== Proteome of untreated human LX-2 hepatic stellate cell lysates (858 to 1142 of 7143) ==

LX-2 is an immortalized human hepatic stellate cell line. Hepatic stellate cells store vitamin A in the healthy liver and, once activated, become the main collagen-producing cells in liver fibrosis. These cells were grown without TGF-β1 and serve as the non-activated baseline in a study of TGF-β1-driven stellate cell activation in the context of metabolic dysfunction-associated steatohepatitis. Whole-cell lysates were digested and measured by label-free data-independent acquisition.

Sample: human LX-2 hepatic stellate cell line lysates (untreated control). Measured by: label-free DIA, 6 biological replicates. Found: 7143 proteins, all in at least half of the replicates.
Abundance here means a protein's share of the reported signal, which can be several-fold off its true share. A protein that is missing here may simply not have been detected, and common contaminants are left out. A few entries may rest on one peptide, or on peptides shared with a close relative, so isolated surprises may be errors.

symbol,protein,abundance (%),seen in
PCBP3,Poly(rC)-binding protein 3,0.02,6/6
GRB2,Growth factor receptor-bound protein 2,0.02,6/6
CNP,"2',3'-cyclic-nucleotide 3'-phosphodiesterase",0.02,6/6
UBR4,E3 ubiquitin-protein ligase UBR4,0.02,6/6
VPS29,Vacuolar protein sorting-associated protein 29,0.02,6/6
UGGT1,UDP-glucose:glycoprotein glucosyltransferase 1,0.02,6/6
HNRNPA0,Heterogeneous nuclear ribonucleoprotein A0,0.02,6/6
BLVRB,Flavin reductase (NADPH),0.02,6/6
CFL2,Cofilin-2,0.02,6/6
DHX15,ATP-dependent RNA helicase DHX15,0.02,6/6
SF1,Splicing factor 1,0.019,6/6
PCYOX1,Prenylcysteine oxidase 1,0.019,6/6
POR,NADPH--cytochrome P450 reductase,0.019,6/6
RBX1,E3 ubiquitin-protein ligase RBX1,0.019,6/6
SLIRP,"SRA stem-loop-interacting RNA-binding protein, mitochondrial",0.019,6/6
ATP5F1EP2,"ATP synthase subunit epsilon-like protein, mitochondrial",0.019,6/6
CORO1B,Coronin-1B,0.019,6/6
ATP5PB,"ATP synthase peripheral stalk subunit b, mitochondrial",0.019,6/6
PTBP2,Polypyrimidine tract-binding protein 2,0.019,6/6
CAV1,Caveolin-1,0.019,6/6
PPP1R12A,Protein phosphatase 1 regulatory subunit 12A,0.019,6/6
RPS29,Small ribosomal subunit protein uS14,0.019,6/6
IVD,"Isovaleryl-CoA dehydrogenase, mitochondrial",0.019,6/6
CHCHD3,MICOS complex subunit MIC19,0.019,6/6
EIF3A,Eukaryotic translation initiation factor 3 subunit A,0.019,6/6
CRKL,Crk-like protein,0.019,6/6
NPC2,NPC intracellular cholesterol transporter 2,0.019,6/6
RNPEP,Aminopeptidase B,0.019,6/6
PSMD2,26S proteasome non-ATPase regulatory subunit 2,0.019,6/6
RAB14,Ras-related protein Rab-14,0.019,6/6
SEC23A,Protein transport protein Sec23A,0.019,6/6
PPP3CA,Protein phosphatase 3 catalytic subunit alpha,0.019,6/6
EIF3D,Eukaryotic translation initiation factor 3 subunit D,0.019,6/6
STRAP,Serine-threonine kinase receptor-associated protein,0.019,6/6
ATP6V1B2,"V-type proton ATPase subunit B, brain isoform",0.019,6/6
NAGK,N-acetyl-D-glucosamine kinase,0.019,6/6
API5,Apoptosis inhibitor 5,0.019,6/6
UBE2I,SUMO-conjugating enzyme UBC9,0.019,6/6
TK1,"Thymidine kinase, cytosolic",0.019,6/6
GNA11,Guanine nucleotide-binding protein subunit alpha-11,0.019,6/6
PEPD,Xaa-Pro dipeptidase,0.019,6/6
UBQLN2,Ubiquilin-2,0.019,6/6
P4HA2,Prolyl 4-hydroxylase subunit alpha-2,0.019,6/6
IDI1,Isopentenyl-diphosphate Delta-isomerase 1,0.019,6/6
PRNP,Major prion protein,0.018,6/6
EIF3J,Eukaryotic translation initiation factor 3 subunit J,0.018,6/6
UQCRC2,"Cytochrome b-c1 complex subunit 2, mitochondrial",0.018,6/6
PGLS,6-phosphogluconolactonase,0.018,6/6
DPY30,Protein dpy-30 homolog,0.018,6/6
PSMB7,Proteasome subunit beta type-7,0.018,6/6
FH,"Fumarate hydratase, mitochondrial",0.018,6/6
UBXN1,UBX domain-containing protein 1,0.018,6/6
INPP1,Inositol polyphosphate 1-phosphatase,0.018,6/6
SRSF7,Serine/arginine-rich splicing factor 7,0.018,6/6
LUC7L2,Putative RNA-binding protein Luc7-like 2,0.018,6/6
PYCR2,Pyrroline-5-carboxylate reductase 2,0.018,6/6
ARL8B,ADP-ribosylation factor-like protein 8B,0.018,6/6
HLA-G,"HLA class I histocompatibility antigen, alpha chain G",0.018,3/6
CSNK2B,Casein kinase II subunit beta,0.018,6/6
CNN2,Calponin-2,0.018,6/6
GNPDA1,Glucosamine-6-phosphate deaminase 1,0.018,6/6
EIF5,Eukaryotic translation initiation factor 5,0.018,6/6
EFHD2,EF-hand domain-containing protein D2,0.018,6/6
SLK,STE20-like serine/threonine-protein kinase,0.018,6/6
PAIP1,Polyadenylate-binding protein-interacting protein 1,0.018,6/6
PSMD14,26S proteasome non-ATPase regulatory subunit 14,0.018,6/6
SNRNP200,U5 small nuclear ribonucleoprotein 200 kDa helicase,0.018,6/6
CCAR2,Cell cycle and apoptosis regulator protein 2,0.018,6/6
RBM39,RNA-binding protein 39,0.018,6/6
KIF2A,Kinesin-like protein KIF2A,0.018,6/6
HYOU1,Hypoxia up-regulated protein 1,0.018,6/6
RAB13,Ras-related protein Rab-13,0.018,6/6
RDH11,Retinol dehydrogenase 11,0.018,6/6
RSU1,Ras suppressor protein 1,0.018,6/6
PDS5A,Sister chromatid cohesion protein PDS5 homolog A,0.018,6/6
CYB5A,Cytochrome b5,0.018,6/6
EPHA2,Ephrin type-A receptor 2,0.018,6/6
REEP5,Receptor expression-enhancing protein 5,0.018,6/6
GBP1,Guanylate-binding protein 1,0.018,6/6
M6PR,Cation-dependent mannose-6-phosphate receptor,0.018,6/6
PSPC1,Paraspeckle component 1,0.018,6/6
DCTN1,Dynactin subunit 1,0.018,6/6
SQSTM1,Sequestosome-1,0.018,6/6
PTPN1,Tyrosine-protein phosphatase non-receptor type 1,0.018,6/6
ATP6V1A,V-type proton ATPase catalytic subunit A,0.018,6/6
TMED2,Transmembrane emp24 domain-containing protein 2,0.018,6/6
PSME3,Proteasome activator complex subunit 3,0.018,6/6
CD99,CD99 antigen,0.018,6/6
GMPPB,Mannose-1-phosphate guanylyltransferase catalytic subunit beta,0.018,6/6
ATP5ME,"ATP synthase F(0) complex subunit e, mitochondrial",0.018,6/6
RPL38,Large ribosomal subunit protein eL38,0.018,6/6
HACD3,Very-long-chain (3R)-3-hydroxyacyl-CoA dehydratase 3,0.018,6/6
TRIP6,Thyroid receptor-interacting protein 6,0.018,6/6
ANXA4,Annexin A4,0.018,6/6
NUDCD2,NudC domain-containing protein 2,0.018,6/6
AKAP12,A-kinase anchor protein 12,0.018,6/6
TM9SF3,Transmembrane 9 superfamily member 3,0.018,6/6
ALDOC,Fructose-bisphosphate aldolase C,0.018,6/6
SGTA,Small glutamine-rich tetratricopeptide repeat-containing protein alpha,0.018,6/6
C8orf82,UPF0598 protein C8orf82,0.017,6/6
GTPBP1,GTP-binding protein 1,0.017,6/6
PDHA1,"Pyruvate dehydrogenase E1 component subunit alpha, somatic form, mitochondrial",0.017,6/6
BTF3L4,Transcription factor BTF3 homolog 4,0.017,6/6
ENG,Endoglin,0.017,6/6
EIF3C,Eukaryotic translation initiation factor 3 subunit C,0.017,6/6
CDV3,Protein CDV3 homolog,0.017,6/6
FDFT1,Squalene synthase,0.017,6/6
NCAPD2,Condensin complex subunit 1,0.017,6/6
SERBP1,SERPINE1 mRNA-binding protein 1,0.017,6/6
MBOAT7,Membrane-bound acylglycerophosphatidylinositol O-acyltransferase MBOAT7,0.017,6/6
RTCB,RNA-splicing ligase RtcB homolog,0.017,6/6
GALNT2,Polypeptide N-acetylgalactosaminyltransferase 2,0.017,6/6
C11orf68,UPF0696 protein C11orf68,0.017,6/6
SPAG9,C-Jun-amino-terminal kinase-interacting protein 4,0.017,6/6
MYH14,Myosin-14,0.017,6/6
FERMT2,Fermitin family homolog 2,0.017,6/6
DBNL,Drebrin-like protein,0.017,6/6
UFM1,Ubiquitin-fold modifier 1,0.017,6/6
DNAJA2,DnaJ homolog subfamily A member 2,0.017,6/6
TMEM43,Transmembrane protein 43,0.017,6/6
TECR,Very-long-chain enoyl-CoA reductase,0.017,6/6
JPT2,Jupiter microtubule associated homolog 2,0.017,6/6
MT-CO2,Cytochrome c oxidase subunit 2,0.017,6/6
ERC1,ELKS/Rab6-interacting/CAST family member 1,0.017,6/6
EFTUD2,116 kDa U5 small nuclear ribonucleoprotein component,0.017,6/6
ACO2,"Aconitate hydratase, mitochondrial",0.017,6/6
NAXE,NAD(P)H-hydrate epimerase,0.017,6/6
ELOC,Elongin-C,0.017,6/6
MGST3,"Glutathione S-transferase 3, mitochondrial",0.017,6/6
SOD2,"Superoxide dismutase [Mn], mitochondrial",0.017,6/6
LGALS3,Galectin-3,0.017,6/6
DYNC1LI1,Cytoplasmic dynein 1 light intermediate chain 1,0.017,6/6
PNP,Purine nucleoside phosphorylase,0.017,6/6
MAVS,Mitochondrial antiviral-signaling protein,0.017,6/6
EIF2B5,Translation initiation factor eIF2B subunit epsilon,0.017,6/6
BAX,Apoptosis regulator BAX,0.017,6/6
DNM1L,Dynamin-1-like protein,0.017,6/6
COA4,"Cytochrome c oxidase assembly factor 4 homolog, mitochondrial",0.017,6/6
PRKACA,cAMP-dependent protein kinase catalytic subunit alpha,0.017,6/6
GSDMD,Gasdermin-D,0.017,6/6
QARS1,Glutamine--tRNA ligase,0.017,6/6
TMOD3,Tropomodulin-3,0.017,6/6
HNRNPR,Heterogeneous nuclear ribonucleoprotein R,0.017,6/6
ATOX1,Copper transport protein ATOX1,0.017,6/6
ECHS1,"Enoyl-CoA hydratase, mitochondrial",0.017,6/6
CTBP1,C-terminal-binding protein 1,0.017,6/6
FAM114A1,Protein NOXP20,0.017,6/6
UGP2,UTP--glucose-1-phosphate uridylyltransferase,0.017,6/6
DDX6,Probable ATP-dependent RNA helicase DDX6,0.017,6/6
CDK4,Cyclin-dependent kinase 4,0.017,6/6
H3C1/H3-3A/H3C15,Histone H3.1,0.017,6/6
SPCS2,Signal peptidase complex subunit 2,0.017,6/6
CSDE1,Cold shock domain-containing protein E1,0.017,6/6
NAPA,Alpha-soluble NSF attachment protein,0.017,6/6
COX4I1,"Cytochrome c oxidase subunit 4 isoform 1, mitochondrial",0.017,6/6
PPL,Periplakin,0.017,6/6
CTSD,Cathepsin D,0.017,6/6
SH3BP4,SH3 domain-binding protein 4,0.017,6/6
MSH2,DNA mismatch repair protein Msh2,0.017,6/6
DLG1,Disks large homolog 1,0.017,6/6
CAVIN1,Caveolae-associated protein 1,0.017,6/6
RAVER1,Ribonucleoprotein PTB-binding 1,0.017,6/6
CD47,Leukocyte surface antigen CD47,0.017,6/6
AK6,Adenylate kinase isoenzyme 6,0.017,6/6
PIN1,Peptidyl-prolyl cis-trans isomerase NIMA-interacting 1,0.017,6/6
PRRC2C,Protein PRRC2C,0.017,6/6
AGPS,"Alkyldihydroxyacetonephosphate synthase, peroxisomal",0.016,6/6
PSMD12,26S proteasome non-ATPase regulatory subunit 12,0.016,6/6
SARS1,"Serine--tRNA ligase, cytoplasmic",0.016,6/6
PUF60,Poly(U)-binding-splicing factor PUF60,0.016,6/6
PPME1,Protein phosphatase methylesterase 1,0.016,6/6
MRPL12,Large ribosomal subunit protein bL12m,0.016,6/6
GCN1,Stalled ribosome sensor GCN1,0.016,6/6
EHD2,EH domain-containing protein 2,0.016,6/6
CSPG4,Chondroitin sulfate proteoglycan 4,0.016,6/6
CPNE3,Copine-3,0.016,6/6
PRRC2A,Protein PRRC2A,0.016,6/6
NUP153,Nuclear pore complex protein Nup153,0.016,6/6
REXO2,"Oligoribonuclease, mitochondrial",0.016,6/6
MYOF,Myoferlin,0.016,6/6
AAK1,AP2-associated protein kinase 1,0.016,6/6
SSR1,Translocon-associated protein subunit alpha,0.016,6/6
ARL6IP5,PRA1 family protein 3,0.016,6/6
CBX3,Chromobox protein homolog 3,0.016,6/6
COPS3,COP9 signalosome complex subunit 3,0.016,6/6
EIF1AX,"Eukaryotic translation initiation factor 1A, X-chromosomal",0.016,6/6
GIPC1,PDZ domain-containing protein GIPC1,0.016,6/6
GPS1,COP9 signalosome complex subunit 1,0.016,6/6
G3BP2,Ras GTPase-activating protein-binding protein 2,0.016,6/6
SLC38A2,Sodium-coupled neutral amino acid symporter 2,0.016,6/6
ATP5MF,"ATP synthase F(0) complex subunit f, mitochondrial",0.016,6/6
HNRNPH2,Heterogeneous nuclear ribonucleoprotein H2,0.016,6/6
TSFM,"Elongation factor Ts, mitochondrial",0.016,6/6
RFC5,Replication factor C subunit 5,0.016,6/6
GNG12,Guanine nucleotide-binding protein G(I)/G(S)/G(O) subunit gamma-12,0.016,6/6
STK4,Serine/threonine-protein kinase 4,0.016,6/6
RNF213,E3 ubiquitin-protein ligase RNF213,0.016,6/6
SAR1B,Small COPII coat GTPase SAR1B,0.016,6/6
PSMD13,26S proteasome non-ATPase regulatory subunit 13,0.016,6/6
NDUFA10,"NADH dehydrogenase [ubiquinone] 1 alpha subcomplex subunit 10, mitochondrial",0.016,6/6
GNS,N-acetylglucosamine-6-sulfatase,0.016,6/6
HNRNPUL2,Heterogeneous nuclear ribonucleoprotein U-like protein 2,0.016,6/6
TBCD,Tubulin-specific chaperone D,0.016,6/6
LSM7,U6 snRNA-associated Sm-like protein LSm7,0.016,6/6
HP1BP3,Heterochromatin protein 1-binding protein 3,0.016,6/6
TM9SF2,Transmembrane 9 superfamily member 2,0.016,6/6
FXR2,RNA-binding protein FXR2,0.016,6/6
EIF3L,Eukaryotic translation initiation factor 3 subunit L,0.016,6/6
HMGB3,High mobility group protein B3,0.016,6/6
HEXB,Beta-hexosaminidase subunit beta,0.016,6/6
RFC2,Replication factor C subunit 2,0.016,6/6
UBE2V2,Ubiquitin-conjugating enzyme E2 variant 2,0.016,6/6
SLC25A11,Mitochondrial 2-oxoglutarate/malate carrier protein,0.016,6/6
SLC7A1,High affinity cationic amino acid transporter 1,0.016,6/6
PPA2,"Inorganic pyrophosphatase 2, mitochondrial",0.016,6/6
PCNP,PEST proteolytic signal-containing nuclear protein,0.016,6/6
DDX5,Probable ATP-dependent RNA helicase DDX5,0.016,6/6
CCDC124,Coiled-coil domain-containing protein 124,0.016,6/6
KTN1,Kinectin,0.016,6/6
DNPEP,Aspartyl aminopeptidase,0.016,6/6
PRMT5,Protein arginine N-methyltransferase 5,0.016,6/6
COPG1,Coatomer subunit gamma-1,0.016,6/6
ARK2N,Protein ARK2N,0.016,6/6
CTNNB1,Catenin beta-1,0.016,6/6
SSR4,Translocon-associated protein subunit delta,0.016,6/6
PICALM,Phosphatidylinositol-binding clathrin assembly protein,0.016,6/6
ESD,S-formylglutathione hydrolase,0.016,6/6
CTPS1,CTP synthase 1,0.016,6/6
PTPA,Serine/threonine-protein phosphatase 2A activator,0.016,6/6
GSTK1,Glutathione S-transferase kappa 1,0.016,6/6
TNKS1BP1,182 kDa tankyrase-1-binding protein,0.015,6/6
SEC61G,Protein transport protein Sec61 subunit gamma,0.015,6/6
RPA2,Replication protein A 32 kDa subunit,0.015,6/6
LSM4,U6 snRNA-associated Sm-like protein LSm4,0.015,6/6
DPP3,Dipeptidyl peptidase 3,0.015,6/6
BLMH,Bleomycin hydrolase,0.015,6/6
DIAPH1,Protein diaphanous homolog 1,0.015,6/6
HPRT1,Hypoxanthine-guanine phosphoribosyltransferase,0.015,6/6
LRRC47,Leucine-rich repeat-containing protein 47,0.015,6/6
BCLAF1,Bcl-2-associated transcription factor 1,0.015,6/6
SEC31A,Protein transport protein Sec31A,0.015,6/6
MYO1C,Unconventional myosin-Ic,0.015,6/6
ETFB,Electron transfer flavoprotein subunit beta,0.015,6/6
CAD,Multifunctional protein CAD,0.015,6/6
EIF2S2,Eukaryotic translation initiation factor 2 subunit 2,0.015,6/6
RAB21,Ras-related protein Rab-21,0.015,6/6
YARS1,"Tyrosine--tRNA ligase, cytoplasmic",0.015,6/6
MVK,Mevalonate kinase,0.015,6/6
CRK,Adapter molecule crk,0.015,6/6
RAB3A,Ras-related protein Rab-3A,0.015,6/6
PCBD1,Pterin-4-alpha-carbinolamine dehydratase,0.015,6/6
ERGIC1,Endoplasmic reticulum-Golgi intermediate compartment protein 1,0.015,6/6
AP1B1,AP-1 complex subunit beta-1,0.015,6/6
MVD,Diphosphomevalonate decarboxylase,0.015,6/6
TCEA1,Transcription elongation factor A protein 1,0.015,6/6
PHPT1,14 kDa phosphohistidine phosphatase,0.015,6/6
SIN3A,Paired amphipathic helix protein Sin3a,0.015,6/6
TYMS,Thymidylate synthase,0.015,6/6
UBE2Z,Ubiquitin-conjugating enzyme E2 Z,0.015,6/6
DHFR,Dihydrofolate reductase,0.015,6/6
FAF2,FAS-associated factor 2,0.015,6/6
SRPRA,Signal recognition particle receptor subunit alpha,0.015,6/6
MARS1,"Methionine--tRNA ligase, cytoplasmic",0.015,6/6
PRDX4,Peroxiredoxin-4,0.015,6/6
UROD,Uroporphyrinogen decarboxylase,0.015,6/6
AIMP1,Aminoacyl tRNA synthase complex-interacting multifunctional protein 1,0.015,6/6
DNAJB1,DnaJ homolog subfamily B member 1,0.015,6/6
SCRN1,Secernin-1,0.015,6/6
MESD,LRP chaperone MESD,0.015,6/6
SNRPA,U1 small nuclear ribonucleoprotein A,0.015,6/6
HLA-B,"HLA class I histocompatibility antigen, B alpha chain",0.015,6/6
CST3,Cystatin-C,0.015,6/6
GPHN,Gephyrin,0.015,6/6
MYG1,MYG1 exonuclease,0.015,6/6
DNAJC8,DnaJ homolog subfamily C member 8,0.015,6/6
UBA6,Ubiquitin-like modifier-activating enzyme 6,0.015,6/6
PFAS,Phosphoribosylformylglycinamidine synthase,0.015,6/6
ARHGAP1,Rho GTPase-activating protein 1,0.015,6/6
QKI,KH domain-containing RNA-binding protein QKI,0.015,6/6
PSMD4,26S proteasome non-ATPase regulatory subunit 4,0.015,6/6
TXNDC12,Thioredoxin domain-containing protein 12,0.015,6/6
TMSB15A/TMSB15B,Thymosin beta-15A,0.015,6/6
ATP1B3,Sodium/potassium-transporting ATPase subunit beta-3,0.015,6/6
PGM2,Phosphopentomutase,0.015,6/6
ACTN2,Alpha-actinin-2,0.015,6/6